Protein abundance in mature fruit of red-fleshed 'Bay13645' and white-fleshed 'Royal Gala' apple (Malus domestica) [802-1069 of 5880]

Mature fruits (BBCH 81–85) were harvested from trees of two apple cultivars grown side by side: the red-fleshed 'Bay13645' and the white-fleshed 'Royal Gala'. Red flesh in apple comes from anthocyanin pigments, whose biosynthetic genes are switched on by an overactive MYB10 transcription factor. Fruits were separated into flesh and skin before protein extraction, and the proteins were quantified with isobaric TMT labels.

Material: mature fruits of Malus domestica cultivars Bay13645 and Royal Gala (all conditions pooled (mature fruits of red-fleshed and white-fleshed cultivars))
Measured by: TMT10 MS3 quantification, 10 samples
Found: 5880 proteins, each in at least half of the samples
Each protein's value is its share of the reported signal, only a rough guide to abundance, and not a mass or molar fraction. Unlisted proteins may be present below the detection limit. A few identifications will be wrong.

gene name	name	amount (%)
DVH24_022297	Importin N-terminal domain-containing protein	0.029
DVH24_018482	26S proteasome regulatory subunit RPN10	0.029
DVH24_016299	Uncharacterized protein	0.029
DVH24_010886	Sulfurtransferase	0.029
DVH24_011839	Uncharacterized protein	0.029
DVH24_031644	Cytochrome c domain-containing protein	0.029
DVH24_041173	Uncharacterized protein	0.029
DVH24_031830	Glycoside hydrolase family 38 central domain-containing protein	0.029
DVH24_004567	L-ascorbate peroxidase	0.029
DVH24_009042	Phosphatase PP2A regulatory subunit A/Splicing factor 3B subunit 1-like HEAT repeat domain-containing protein	0.029
DVH24_015916	Cysteine proteinase inhibitor	0.029
DVH24_026856	Cation-transporting P-type ATPase N-terminal domain-containing protein	0.029
DVH24_022466	chitinase	0.029
DVH24_031448	Thioredoxin domain-containing protein	0.029
Q5UFQ7	Anthranilate N-hydroxycinnamoyl/benzoyltransferase	0.029
DVH24_038806	Elongation factor 1-alpha	0.029
DVH24_041309	GTP-binding protein SAR1A	0.029
DVH24_000767	methionine--tRNA ligase	0.029
DVH24_011305	3-oxoacyl-[acyl-carrier-protein] synthase I, chloroplastic	0.029
DVH24_036343	Protein FATTY ACID EXPORT 3, chloroplastic	0.029
DVH24_014079	transketolase	0.029
DVH24_009122	Uncharacterized protein	0.029
DVH24_001110	Uncharacterized protein	0.029
DVH24_031549	RING-type domain-containing protein	0.029
DVH24_013043	Methyltransferase	0.029
DVH24_042571	14-3-3 domain-containing protein	0.029
DVH24_006128	phosphoenolpyruvate carboxylase	0.028
DVH24_031793	Aminopeptidase	0.028
DVH24_005529	beta-glucosidase	0.028
CHS1	Chalcone synthase	0.028
DVH24_002607	SMP-30/Gluconolactonase/LRE-like region domain-containing protein	0.028
DVH24_009763	NAD-dependent epimerase/dehydratase domain-containing protein	0.028
DVH24_041161	eRF1 domain-containing protein	0.028
DVH24_010597	Cupin type-1 domain-containing protein	0.028
DVH24_006604	Uncharacterized protein	0.028
DVH24_020703	Subtilisin-like protease	0.028
DVH24_016785	Histone H3	0.028
DVH24_035433	Isocitrate dehydrogenase	0.028
DVH24_004426	Oxysterol-binding protein	0.028
DVH24_008059	GMP synthase [glutamine-hydrolyzing]	0.028
DVH24_017626	40S ribosomal protein S12	0.028
DVH24_003660	Proton pump-interactor 1	0.028
DVH24_003064	EF-hand domain-containing protein	0.028
DVH24_003108	30S ribosomal protein S20, chloroplastic	0.028
DVH24_007492	BRO1 domain-containing protein	0.028
DVH24_013624	SnoaL-like domain-containing protein	0.028
DVH24_041538	Multifunctional fusion protein	0.028
DVH24_036303	alanine--glyoxylate transaminase	0.027
DVH24_024418	superoxide dismutase	0.027
DVH24_039111	Uncharacterized protein	0.027
DVH24_024486	superoxide dismutase	0.027
DVH24_005563	Uncharacterized protein	0.027
DVH24_007726	Pyruvate kinase	0.027
DVH24_000854	Coatomer subunit beta	0.027
DVH24_005394	Pyruvate dehydrogenase E1 component subunit alpha	0.027
DVH24_017722	Purple acid phosphatase	0.027
DVH24_033030	Uncharacterized protein	0.027
DVH24_040784	Pyruvate dehydrogenase E1 component subunit alpha	0.027
DVH24_010721	Splicing factor YJU2	0.027
DVH24_028889	Uncharacterized protein	0.027
DVH24_037226	PDZ domain-containing protein	0.027
DVH24_032774	RecA family profile 1 domain-containing protein	0.027
C4H1	Trans-cinnamate 4-monooxygenase	0.027
DVH24_008396	Actin	0.027
DVH24_032430	Uncharacterized protein	0.027
DVH24_001785	Peptidase M20 dimerisation domain-containing protein	0.027
DVH24_032682	Uncharacterized protein	0.027
DVH24_041132	Exostosin GT47 domain-containing protein	0.027
DVH24_012304	Uncharacterized protein	0.027
DVH24_031449	glyoxylate reductase (NADP(+))	0.026
DVH24_034854	MGS-like domain-containing protein	0.026
DVH24_023209	Peptidase M1 leukotriene A4 hydrolase/aminopeptidase C-terminal domain-containing protein	0.026
DVH24_001376	Elongation factor G, chloroplastic	0.026
DVH24_013325	Cysteine synthase	0.026
DVH24_000833	Protein TIC 22-like, chloroplastic	0.026
DVH24_000325	Uncharacterized protein	0.026
DVH24_013562	NADP-dependent oxidoreductase domain-containing protein	0.026
DVH24_020048	AAA+ ATPase domain-containing protein	0.026
DVH24_024740	Uncharacterized protein	0.026
DVH24_029600	Thioredoxin reductase	0.026
psbC	Photosystem II CP43 reaction center protein	0.026
DVH24_005870	RuBisCO large subunit-binding protein subunit alpha	0.026
DVH24_024809	Pectate lyase superfamily protein domain-containing protein	0.026
DVH24_015062	Glucose-6-phosphate 1-dehydrogenase	0.026
DVH24_030913	fructokinase	0.026
DVH24_036509	Lon protease homolog, mitochondrial	0.026
DVH24_004651	Adenosine kinase	0.026
DVH24_008367	50S ribosomal protein L11, chloroplastic	0.026
DVH24_030149	Formamidase	0.026
DVH24_036952	Enoyl reductase (ER) domain-containing protein	0.026
DVH24_000335	ubiquitinyl hydrolase 1	0.026
DVH24_031527	acetate--CoA ligase	0.026
DVH24_028541	glucan endo-1,3-beta-D-glucosidase	0.026
DVH24_037910	Uncharacterized protein	0.026
DVH24_033327	Thioredoxin domain-containing protein	0.026
P5CDH1	Delta-1-pyrroline-5-carboxylate dehydrogenase 1 protein	0.026
DVH24_034851	poly(A)-specific ribonuclease	0.026
DVH24_021618	Enoyl reductase (ER) domain-containing protein	0.025
DVH24_021520	Dolichyl-diphosphooligosaccharide--protein glycosyltransferase 48 kDa subunit	0.025
DVH24_002478	CN hydrolase domain-containing protein	0.025
DVH24_003686	PPM-type phosphatase domain-containing protein	0.025
DVH24_008994	phenylalanine--tRNA ligase	0.025
DVH24_037237	50S ribosomal protein L12, chloroplastic	0.025
DVH24_021261	Tyrosine specific protein phosphatases domain-containing protein	0.025
DVH24_040463	Uncharacterized protein	0.025
DVH24_019979	Reticulon-like protein	0.025
DVH24_034711	N-acyl-aliphatic-L-amino acid amidohydrolase	0.025
DVH24_016688	Uncharacterized protein	0.025
DVH24_012962	EF-hand domain-containing protein	0.025
DVH24_004068	t-SNARE coiled-coil homology domain-containing protein	0.025
DVH24_037516	Cytochrome f	0.025
DVH24_019716	Strictosidine synthase conserved region domain-containing protein	0.025
DVH24_018301	Uncharacterized protein	0.025
DVH24_020062	Prolyl endopeptidase	0.025
DVH24_042573	Uncharacterized protein	0.025
DVH24_022227	X8 domain-containing protein	0.025
DVH24_028076	Uncharacterized protein	0.025
DVH24_041039	Uncharacterized protein	0.025
DVH24_000679	SH3 domain-containing protein	0.025
DVH24_024189	Mitochondrial glycoprotein family protein	0.025
DVH24_001718	DUF3700 domain-containing protein	0.025
PURA	Adenylosuccinate synthetase, chloroplastic	0.025
DVH24_017123	NADH:ubiquinone reductase (non-electrogenic)	0.025
DVH24_042566	Annexin	0.025
DVH24_019035	5-methyltetrahydropteroyltriglutamate--homocysteine S-methyltransferase	0.025
DVH24_027375	Uncharacterized protein	0.025
DVH24_018996	glucan endo-1,3-beta-D-glucosidase	0.025
DVH24_028755	Succinate--CoA ligase	0.025
DVH24_010727	Glutathione S-transferase	0.025
DVH24_009177	3,4-dihydroxy-2-butanone kinase	0.025
DVH24_002804	Glutathione peroxidase	0.025
DVH24_025053	Major facilitator superfamily (MFS) profile domain-containing protein	0.025
DVH24_020621	Calcium-transporting ATPase	0.025
DVH24_040915	Large ribosomal subunit protein uL15/eL18 domain-containing protein	0.025
DVH24_011277	pyruvate dehydrogenase (acetyl-transferring)	0.024
DVH24_032398	Thioredoxin domain-containing protein	0.024
DVH24_029412	Mitochondrial ATP synthase g subunit family protein	0.024
DVH24_007537	Uncharacterized protein	0.024
DVH24_039769	Aspartyl aminopeptidase	0.024
DVH24_025066	Inositol-tetrakisphosphate 1-kinase	0.024
DVH24_031679	RRM domain-containing protein	0.024
DVH24_019994	phosphogluconate dehydrogenase (NADP(+)-dependent, decarboxylating)	0.024
DVH24_022847	Chalcone-flavonone isomerase family protein	0.024
DVH24_034535	Senescence domain-containing protein	0.024
DVH24_026992	Ribokinase	0.024
DVH24_008248	Nucleoside diphosphate kinase	0.024
DVH24_005848	Carboxypeptidase	0.024
MdGDSL	Zinc finger protein	0.024
DVH24_000583	Terpene cyclase/mutase family member	0.024
DVH24_015078	DUF538 domain-containing protein	0.024
PhR5	Phenylpropene reductase 5	0.024
DVH24_035625	PCI domain-containing protein	0.024
DVH24_040386	ATP synthase subunit beta	0.024
DVH24_031104	14-3-3 domain-containing protein	0.024
DVH24_038329	Protein kinase domain-containing protein	0.024
DVH24_017860	Protein kinase	0.024
DVH24_039077	Ribosomal protein	0.024
DVH24_005032	Calcium-dependent protein kinase	0.024
DVH24_019431	Activator of Hsp90 ATPase AHSA1-like N-terminal domain-containing protein	0.024
DVH24_004143	Uncharacterized protein	0.024
DVH24_000368	Uncharacterized protein	0.023
DVH24_026287	Phosphatidylinositol-specific phospholipase C X domain-containing protein	0.023
DVH24_020171	Thioredoxin domain-containing protein	0.023
DVH24_037108	Starch synthase catalytic domain-containing protein	0.023
DVH24_021487	Ras-related protein Rab7	0.023
DVH24_039911	Actin	0.023
DVH24_017237	Eukaryotic translation initiation factor 3 subunit D	0.023
DVH24_039723	MI domain-containing protein	0.023
DVH24_036761	Transglutaminase-like domain-containing protein	0.023
DVH24_034870	Lysosomal Pro-X carboxypeptidase	0.023
DVH24_024960	AAA+ ATPase domain-containing protein	0.023
DVH24_030523	glutamate--tRNA ligase	0.023
DVH24_001661	Cupin type-1 domain-containing protein	0.023
DVH24_016912	Tropinone reductase-like 3	0.023
DVH24_025558	Beta-amylase	0.023
DVH24_024899	CS domain-containing protein	0.023
DVH24_005917	Protein disulfide-isomerase	0.023
DVH24_028131	UBX domain-containing protein	0.023
DVH24_002150	glucose-6-phosphate 1-epimerase	0.023
DVH24_029473	UDP-glycosyltransferase	0.023
DVH24_017797	Methyltransferase FkbM domain-containing protein	0.023
DVH24_020476	Aminopeptidase	0.023
DVH24_012519	Uncharacterized protein	0.023
DVH24_016721	phosphoribosylformylglycinamidine cyclo-ligase	0.023
DVH24_024557	Enoyl reductase (ER) domain-containing protein	0.023
DVH24_018228	aldehyde dehydrogenase (NAD(+))	0.023
DVH24_031350	Uncharacterized protein	0.023
DVH24_026072	C2 domain-containing protein	0.023
DVH24_013220	Uncharacterized protein	0.023
DVH24_023013	SHSP domain-containing protein	0.023
DVH24_030631	Fructose-1,6-bisphosphatase, cytosolic	0.023
DVH24_031213	3-isopropylmalate dehydrogenase	0.023
DVH24_032676	Phosphoribosyltransferase domain-containing protein	0.023
DVH24_012745	Peptidase A1 domain-containing protein	0.023
DVH24_004950	Eukaryotic translation initiation factor 3 subunit E	0.023
DVH24_003671	Probable bifunctional methylthioribulose-1-phosphate dehydratase/enolase-phosphatase E1	0.023
DVH24_005470	Peptidase A1 domain-containing protein	0.022
DVH24_033680	Alpha-galactosidase	0.022
DVH24_022568	Cytochrome b5 heme-binding domain-containing protein	0.022
DVH24_024206	Cucumisin-like	0.022
DVH24_010542	Alpha/beta hydrolase fold-3 domain-containing protein	0.022
DVH24_031548	alpha-mannosidase	0.022
DVH24_007134	Band 7 domain-containing protein	0.022
DVH24_036977	AB hydrolase-1 domain-containing protein	0.022
DVH24_021664	Polyadenylate-binding protein	0.022
DVH24_038653	Uncharacterized protein	0.022
DVH24_035798	60S ribosomal protein L37a	0.022
DVH24_004771	TRASH domain-containing protein	0.022
DVH24_009985	Glycerate dehydrogenase	0.022
DVH24_016622	Xylulose kinase	0.022
DVH24_007697	Anamorsin homolog	0.022
DVH24_019268	Peptidase A1 domain-containing protein	0.022
DVH24_029782	Aldehyde dehydrogenase	0.022
DVH24_020865	Eukaryotic translation initiation factor 3 subunit L	0.022
DVH24_016417	Large ribosomal subunit protein uL18 C-terminal eukaryotes domain-containing protein	0.022
DVH24_018124	Serine aminopeptidase S33 domain-containing protein	0.022
DVH24_005217	Sucrose-phosphatase	0.022
DVH24_021433	DHFR domain-containing protein	0.022
DVH24_007215	Protein kinase domain-containing protein	0.022
DVH24_007260	Purple acid phosphatase	0.022
DVH24_041457	Procollagen-proline 4-dioxygenase	0.022
DVH24_032305	SET domain-containing protein	0.022
DVH24_030435	Uncharacterized protein	0.022
CYN	Cyanate hydratase	0.022
DVH24_035846	Hyaluronan/mRNA-binding protein domain-containing protein	0.022
DVH24_009210	dolichyl-diphosphooligosaccharide--protein glycotransferase	0.022
DVH24_018505	Naringenin,2-oxoglutarate 3-dioxygenase	0.022
DVH24_008111	Plectin/eS10 N-terminal domain-containing protein	0.022
DVH24_014927	EGF-like calcium-binding domain-containing protein	0.022
DVH24_023052	Tropinone reductase-like protein	0.022
DVH24_001284	Glucose-methanol-choline oxidoreductase N-terminal domain-containing protein	0.022
DVH24_012283	Gamma-glutamylcyclotransferase AIG2-like domain-containing protein	0.022
DVH24_006919	L-ascorbate peroxidase	0.022
DVH24_001058	Mce/MlaD domain-containing protein	0.022
DVH24_040595	Probable 6-phosphogluconolactonase	0.022
DVH24_037929	Golgi apparatus membrane protein TVP15	0.022
DVH24_030222	Xyloglucan endotransglucosylase/hydrolase	0.022
DVH24_028160	WRKY domain-containing protein	0.022
DVH24_005817	Rieske domain-containing protein	0.022
DVH24_003786	dihydropyrimidinase	0.022
DVH24_012688	CN hydrolase domain-containing protein	0.021
GABA-T1	Gamma-aminobutyrate transaminase 1	0.021
DVH24_041054	Bifunctional inhibitor/plant lipid transfer protein/seed storage helical domain-containing protein	0.021
DVH24_029702	SKP1-like protein	0.021
DVH24_007197	Endosulphine	0.021
DVH24_028181	THIF-type NAD/FAD binding fold domain-containing protein	0.021
DVH24_038331	Eukaryotic translation initiation factor 2 subunit beta	0.021
DVH24_017571	ACT domain-containing protein	0.021
DVH24_034464	Proline iminopeptidase	0.021
DVH24_030657	Peptidase C1A papain C-terminal domain-containing protein	0.021
DVH24_026260	Cysteine proteinase	0.021
psbA	Photosystem II protein D1	0.021
DVH24_039914	Enoyl reductase (ER) domain-containing protein	0.021
DVH24_027268	AB hydrolase-1 domain-containing protein	0.021
DVH24_033008	Tubulin beta chain	0.021
DVH24_025696	Pyruvate kinase	0.021
DVH24_008731	1-deoxy-D-xylulose-5-phosphate reductoisomerase	0.021
DVH24_022270	V-type proton ATPase subunit H	0.021
DVH24_016859	Uncharacterized protein	0.021
DVH24_022523	BAHD acyltransferase DCR	0.021
DVH24_010012	Importin N-terminal domain-containing protein	0.021
DVH24_002556	NADH dehydrogenase [ubiquinone] 1 beta subcomplex subunit 9	0.021
DVH24_012758	protein-serine/threonine phosphatase	0.021
DVH24_009825	Uncharacterized protein	0.021
DVH24_001156	non-specific serine/threonine protein kinase	0.021
DVH24_008504	Uncharacterized protein	0.021
DVH24_033532	NADPH--cytochrome P450 reductase	0.021
UGE	UDP-glucose 4-epimerase	0.021